SPARC, Secreted protein acidic and cysteine rich in Chlorocebus sabaeus

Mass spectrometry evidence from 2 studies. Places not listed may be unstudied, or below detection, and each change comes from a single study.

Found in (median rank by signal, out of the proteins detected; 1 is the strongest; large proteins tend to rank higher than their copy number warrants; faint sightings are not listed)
COS-7 cells  no. 2500 of 7900 (1 study)
Vero E6 cells  no. 2900 of 6100 (1 study)
Vero E6 cells (Chlorocebus sabaeus with Severe acute respiratory syndrome coronavirus 2)  no. 4200 of 6100 (1 study)

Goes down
SARS-CoV-2 infection (24 h) vs mock [Vero E6 African green monkey kidney cells]: 1.8x (n=3)